Mitochondrial ribosomal protein S6 (MRPS6), Chlorocebus sabaeus

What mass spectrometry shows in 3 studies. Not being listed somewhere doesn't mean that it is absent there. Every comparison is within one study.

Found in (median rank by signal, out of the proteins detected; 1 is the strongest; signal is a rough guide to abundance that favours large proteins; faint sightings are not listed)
COS-7 cells; no. 1200 of 7900 (1 study)
Vero E6 cells (Chlorocebus sabaeus with Severe acute respiratory syndrome coronavirus 2); no. 1600 of 5200 (2 studies, 1200 to 2000)
Vero E6 cells; no. 3100 of 6100 (1 study)

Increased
SARS-CoV-2 infection (24 h) vs mock, in Vero E6 African green monkey kidney cells: 2x (n=3)